# Zymomonas mobilis ZMO1007, Uncharacterized protein

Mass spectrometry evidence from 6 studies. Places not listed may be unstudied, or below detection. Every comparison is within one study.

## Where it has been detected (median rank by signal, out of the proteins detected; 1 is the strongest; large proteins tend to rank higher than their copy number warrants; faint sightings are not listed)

  cultured cells	rank 1000 of 1600 (3 studies, 920 to 1100)

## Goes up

  Zymomonas mobilis ZM4 cultures in minimal glucose medium; oxygen exposure for 30 min vs anaerobic time zero: 1.7x (n=3)
  Zymomonas mobilis ZM4 cultures in minimal glucose medium; oxygen exposure for 60 min vs anaerobic time zero: 1.8x (n=3)
  Zymomonas mobilis ZM4 cultures in minimal glucose medium; oxygen exposure for 120 min vs anaerobic time zero: 2x (n=3)
  cell pellets of Zymomonas mobilis ZM4 expressing Caulobacter crescentus glycosyl hydrolase GH3; cellobiose-adapted growth vs glucose growth: 3.1x (n=3)
  extracellular fraction (culture supernatant) of Zymomonas mobilis ZM4 expressing Caulobacter crescentus glycosyl hydrolase GH3; cellobiose-adapted growth vs glucose growth: 5x (n=3)
  extracellular fraction (culture supernatant) of Zymomonas mobilis ZM4 expressing Caulobacter crescentus glycosyl hydrolase GH3; sucrose-adapted growth vs glucose growth: 2.1x (n=3)
  Zymomonas mobilis ZM4 cells grown in rich medium with glucose; aerobic vs anaerobic growth, rich medium, growth phase: 3x (n=3)
  Zymomonas mobilis ZM4 cells grown in rich medium with glucose; aerobic vs anaerobic growth, rich medium, stationary phase: 3.3x (n=3)
  anaerobic minimal-medium cultures of Zymomonas mobilis ZM4 grown on glucose; 6 h vs first sample during ammonium-limited shift to N2 fixation: 3.7x (n=3)

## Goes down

  Zymomonas mobilis ZM4 cultures grown anaerobically; 50% hydrolysate vs minimal medium: 1.8x (n=3)
  Zymomonas mobilis ZM4 cultures grown anaerobically; 100% hydrolysate vs minimal medium: 1.8x (n=3)